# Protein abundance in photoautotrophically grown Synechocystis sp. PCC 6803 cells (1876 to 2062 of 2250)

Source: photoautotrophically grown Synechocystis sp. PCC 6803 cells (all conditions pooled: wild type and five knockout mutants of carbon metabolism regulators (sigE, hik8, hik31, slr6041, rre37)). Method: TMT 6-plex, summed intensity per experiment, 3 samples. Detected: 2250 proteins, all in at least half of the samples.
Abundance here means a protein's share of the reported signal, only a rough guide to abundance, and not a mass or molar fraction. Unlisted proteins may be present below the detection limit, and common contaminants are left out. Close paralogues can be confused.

| rank | gene or accession | description | abundance (ppm) |
| --- | --- | --- | --- |
| 1876 | slr0630 | Slr0630 protein | 9.3 |
| 1877 | coaBC | Coenzyme A biosynthesis bifunctional protein CoaBC | 9.3 |
| 1878 | slr2098 | two-component hybrid sensor and regulator | 9.3 |
| 1879 | sll1372 | Sll1372 protein | 9.2 |
| 1880 | slr1866 | unknown protein | 9.2 |
| 1881 | sll1696 | Sll1696 protein | 9.2 |
| 1882 | sll0985 | unknown protein | 9.1 |
| 1883 | nrtC | Nitrate import ATP-binding protein NrtC | 9.1 |
| 1884 | sll1239 | unknown protein | 9 |
| 1885 | sll2008 | processing protease | 9 |
| 1886 | slr1142 | Slr1142 protein | 9 |
| 1887 | slr6100 | Slr6100 protein | 9 |
| 1888 | slr1583 | Slr1583 protein | 8.9 |
| 1889 | slr1236 | Slr1236 protein | 8.9 |
| 1890 | sll0597 | Sll0597 protein | 8.9 |
| 1891 | slr1287 | Slr1287 protein | 8.9 |
| 1892 | slr0687 | probable two-component response regulator | 8.9 |
| 1893 | slr0656 | Slr0656 protein | 8.7 |
| 1894 | sll0361 | Sll0361 protein | 8.7 |
| 1895 | ctaC | Cytochrome c oxidase subunit 2 | 8.7 |
| 1896 | slr0682 | Histidinol dehydrogenase homolog | 8.7 |
| 1897 | sll0253 | Sll0253 protein | 8.7 |
| 1898 | bioB | Biotin synthase | 8.6 |
| 1899 | preA | Prenyl transferase | 8.6 |
| 1900 | sll1374 | Uncharacterized symporter sll1374 | 8.6 |
| 1901 | sll0300 | riboflavin synthase alpha chain | 8.5 |
| 1902 | slr1653 | N-acyl-L-amino acid amidohydrolase | 8.5 |
| 1903 | slr0556 | Pyridoxal phosphate homeostasis protein | 8.5 |
| 1904 | slr1875 | Uncharacterized protein slr1875 | 8.5 |
| 1905 | slr0081 | two-component response regulator OmpR subfamily | 8.4 |
| 1906 | hypB | Hydrogenase maturation factor HypB | 8.3 |
| 1907 | slr1145 | Monocomponent sodium-dependent glutamate permease GltS | 8.3 |
| 1908 | ssl0787 | unknown protein | 8.3 |
| 1909 | slr0885 | Slr0885 protein | 8.3 |
| 1910 | slr0727 | unknown protein | 8.2 |
| 1911 | tsaD | tRNA N6-adenosine threonylcarbamoyltransferase | 8.2 |
| 1912 | slr0479 | Slr0479 protein | 8.2 |
| 1913 | slr1699 | Slr1699 protein | 8.2 |
| 1914 | slr0491 | Slr0491 protein | 8.2 |
| 1915 | sll1652 | Sll1652 protein | 8.2 |
| 1916 | sll1039 | Sll1039 protein | 8.2 |
| 1917 | slr1929 | type 4 pilin-like protein | 8.2 |
| 1918 | ssl6092 | unknown protein | 8.1 |
| 1919 | slr0586 | Slr0586 protein | 8.1 |
| 1920 | sll0398 | Deoxyguanosinetriphosphate triphosphohydrolase-like protein | 8 |
| 1921 | slr1613 | Slr1613 protein | 8 |
| 1922 | slr1478 | Slr1478 protein | 8 |
| 1923 | slr1977 | Slr1977 protein | 8 |
| 1924 | slr1498 | putative hydrogenase expression/formation protein HypD | 8 |
| 1925 | dnaA | Chromosomal replication initiator protein DnaA | 8 |
| 1926 | sll1691 | Sll1691 protein | 8 |
| 1927 | slr2095 | putative transposase | 8 |
| 1928 | slr0300 | Slr0300 protein | 8 |
| 1929 | ssl8003 | unknown protein | 8 |
| 1930 | slr0915 | putative endonuclease [encoded in trnfM-intron: 2791054 - 2791708] | 7.9 |
| 1931 | slr1110 | Slr1110 protein | 7.9 |
| 1932 | sll0925 | Uncharacterized protein sll0925 | 7.8 |
| 1933 | rcp1 | Response regulator Rcp1 | 7.7 |
| 1934 | sppA | Protease 4 | 7.7 |
| 1935 | sll0198 | Sll0198 protein | 7.7 |
| 1936 | slr1668 | periplasmic protein, function unknown (target gene of sycrp1) | 7.6 |
| 1937 | slr1644 | Slr1644 protein | 7.6 |
| 1938 | slr0640 | two-component sensor histidine kinase | 7.6 |
| 1939 | slr0306 | unknown protein | 7.5 |
| 1940 | slr1429 | Slr1429 protein | 7.5 |
| 1941 | sll1166 | Sll1166 protein | 7.4 |
| 1942 | slr0416 | unknown protein | 7.4 |
| 1943 | slr0755 | Slr0755 protein | 7.4 |
| 1944 | slr1200 | urea transport system permease protein | 7.4 |
| 1945 | sll1921 | Sll1921 protein | 7.3 |
| 1946 | slr1305 | two-component response regulator | 7.3 |
| 1947 | rsmB | Probable ribosomal RNA small subunit methyltransferase B | 7.3 |
| 1948 | sll1092 | Sll1092 protein | 7.2 |
| 1949 | sll1643 | 5-formyltetrahydrofolate cyclo-ligase | 7.2 |
| 1950 | sll0508 | unknown protein | 7.2 |
| 1951 | sll1939 | unknown protein | 7.2 |
| 1952 | slr7013 | Slr7013 protein | 7.1 |
| 1953 | sll0426 | unknown protein | 7.1 |
| 1954 | sll1959 | probable inositol monophosphatase | 7.1 |
| 1955 | slr1397 | unknown protein | 7.1 |
| 1956 | trmB | tRNA (guanine-N(7)-)-methyltransferase | 7.1 |
| 1957 | uvrC | UvrABC system protein C | 7.1 |
| 1958 | sll0192 | Sll0192 protein | 7.1 |
| 1959 | rimP | Ribosome maturation factor RimP | 7.1 |
| 1960 | hliD | High light-inducible protein HliD | 7 |
| 1961 | sll1003 | two-component sensor histidine kinase | 7 |
| 1962 | sll6060 | probable acetyltransferase | 7 |
| 1963 | sll1686 | Sll1686 protein | 7 |
| 1964 | slr0544 | ATP-binding protein of ABC transporter | 7 |
| 1965 | slr2003 | Slr2003 protein | 7 |
| 1966 | ziaA | Zinc-transporting ATPase | 7 |
| 1967 | slr1752 | Slr1752 protein | 6.9 |
| 1968 | arsH | NADPH-dependent quinone reductase ArsH | 6.9 |
| 1969 | ssl2717 | Ssl2717 protein | 6.9 |
| 1970 | sll1104 | periplasmic substrate-binding protein of a TRAP-type permease that mediates sodium-dependent glutamate transport GtrC | 6.9 |
| 1971 | gmhA | Phosphoheptose isomerase | 6.8 |
| 1972 | sll1752 | Sll1752 protein | 6.8 |
| 1973 | slr1380 | quinol oxidase subunit II | 6.8 |
| 1974 | sll0242 | unknown protein | 6.8 |
| 1975 | slr1403 | unknown protein | 6.8 |
| 1976 | slr0104 | Uncharacterized protein slr0104 | 6.8 |
| 1977 | sll0146 | Integral membrane protein of the ABC-type, Nat permease for neutral amino acids | 6.7 |
| 1978 | ssr5020 | Ssr5020 protein | 6.6 |
| 1979 | sll1647 | probable phosphinothricin N-acetyltransferase | 6.5 |
| 1980 | slr0594 | Slr0594 protein | 6.5 |
| 1981 | sll0142 | probable cation efflux system protein | 6.5 |
| 1982 | dnaG | DNA primase | 6.5 |
| 1983 | sll1258 | dCTP deaminase | 6.4 |
| 1984 | sll1469 | Sll1469 protein | 6.4 |
| 1985 | sll1439 | unknown protein | 6.4 |
| 1986 | slr0171 | photosystem I assembly related protein Ycf37 | 6.4 |
| 1987 | sll0254 | probable phytoene dehydrogenase Rieske iron-sulfur component | 6.4 |
| 1988 | psb34 | Photosystem II assembly protein Psb34 | 6.4 |
| 1989 | slr7041 | probable growth inhibitor, PemK-like protein | 6.3 |
| 1990 | chlN | Light-independent protochlorophyllide reductase subunit N | 6.3 |
| 1991 | slr1300 | Uncharacterized protein slr1300 | 6.2 |
| 1992 | sll0855 | putative channel transporter | 6.2 |
| 1993 | slr1564 | group 3 RNA polymerase sigma factor | 6.2 |
| 1994 | sll1382 | ferredoxin, petF-like protein | 6.2 |
| 1995 | sll1396 | unknown protein | 6.2 |
| 1996 | slr0769 | Slr0769 protein | 6.2 |
| 1997 | mscL | Large-conductance mechanosensitive channel | 6.2 |
| 1998 | slr0326 | Slr0326 protein | 6.1 |
| 1999 | slr1339 | Slr1339 protein | 6.1 |
| 2000 | sll1573 | Sll1573 protein | 6.1 |
| 2001 | sll0240 | ABC transporter ATP-binding protein | 6.1 |
| 2002 | sll1623 | ABC transporter ATP-binding protein | 6.1 |
| 2003 | sll0808 | putative transposase | 6.1 |
| 2004 | ssr1698 | Ssr1698 protein | 6 |
| 2005 | sll1159 | probable bacterioferritin comigratory protein | 6 |
| 2006 | plsY | Glycerol-3-phosphate acyltransferase | 5.9 |
| 2007 | cbiC | Cobalt-precorrin-8 methylmutase | 5.8 |
| 2008 | sll0141 | Sll0141 protein | 5.8 |
| 2009 | slr1932 | unknown protein | 5.8 |
| 2010 | sll0646 | guanylyl cyclase | 5.8 |
| 2011 | slr1575 | probable potassium efflux system | 5.8 |
| 2012 | slr1760 | two-component response regulator | 5.8 |
| 2013 | slr1167 | Uncharacterized oxidoreductase slr1167 | 5.8 |
| 2014 | sll0905 | Nucleoside triphosphate pyrophosphatase | 5.8 |
| 2015 | slr1704 | Slr1704 protein | 5.7 |
| 2016 | sll0498 | Sll0498 protein | 5.7 |
| 2017 | slr0443 | Slr0443 protein | 5.7 |
| 2018 | sll0309 | unknown protein | 5.6 |
| 2019 | slr0655 | Slr0655 protein | 5.6 |
| 2020 | sll0656 | unknown protein | 5.6 |
| 2021 | slr1107 | unknown protein | 5.5 |
| 2022 | slr1134 | mutator MutT homolog | 5.5 |
| 2023 | slr1492 | iron(III) dicitrate transport system substrate-binding protein | 5.5 |
| 2024 | sll0174 | Sll0174 protein | 5.5 |
| 2025 | slr1505 | unknown protein | 5.5 |
| 2026 | sll0406 | unknown protein | 5.4 |
| 2027 | sll1400 | Sll1400 protein | 5.4 |
| 2028 | slr0210 | two-component sensor histidine kinase | 5.4 |
| 2029 | slr0887 | Slr0887 protein | 5.4 |
| 2030 | slr1820 | Slr1820 protein | 5.4 |
| 2031 | slr0510 | Slr0510 protein | 5.4 |
| 2032 | sll0654 | alkaline phosphatase | 5.3 |
| 2033 | slr0359 | Slr0359 protein | 5.3 |
| 2034 | slr0309 | Uncharacterized methyltransferase slr0309 | 5.2 |
| 2035 | sll1291 | two-component response regulator PatA subfamily | 5.1 |
| 2036 | sll1254 | UPF0053 protein sll1254 | 5.1 |
| 2037 | slr0145 | unknown protein | 5.1 |
| 2038 | slr1032 | unknown protein | 5.1 |
| 2039 | sll1714 | unknown protein | 5 |
| 2040 | sll1062 | unknown protein | 5 |
| 2041 | sll1957 | transcriptional regulator | 5 |
| 2042 | sll0980 | unknown protein | 5 |
| 2043 | slr1400 | two-component hybrid sensor and regulator | 5 |
| 2044 | sll0992 | putative esterase | 4.9 |
| 2045 | slr1306 | Slr1306 protein | 4.9 |
| 2046 | kaiB2 | Circadian clock protein KaiB2 | 4.9 |
| 2047 | ggtD | Osmoprotective compounds uptake permease protein GgtD | 4.8 |
| 2048 | sll1704 | probable short chain dehydrogenase | 4.8 |
| 2049 | slr0446 | DNA polymerase III delta subunit | 4.7 |
| 2050 | sll0269 | Sll0269 protein | 4.7 |
| 2051 | sll0691 | Sll0691 protein | 4.7 |
| 2052 | ssr1853 | unknown protein | 4.7 |
| 2053 | sll1692 | Sll1692 protein | 4.6 |
| 2054 | sll1200 | Sll1200 protein | 4.6 |
| 2055 | sll0280 | unknown protein | 4.6 |
| 2056 | sll1429 | unknown protein | 4.6 |
| 2057 | sll5081 | Sll5081 protein | 4.6 |
| 2058 | ssl3829 | Ssl3829 protein | 4.5 |
| 2059 | slr0458 | unknown protein | 4.4 |
| 2060 | nrdA | Ribonucleoside-diphosphate reductase subunit alpha | 4.4 |
| 2061 | sll0084 | putative phosphatase | 4.4 |
| 2062 | ssl3549 | Ssl3549 protein | 4.2 |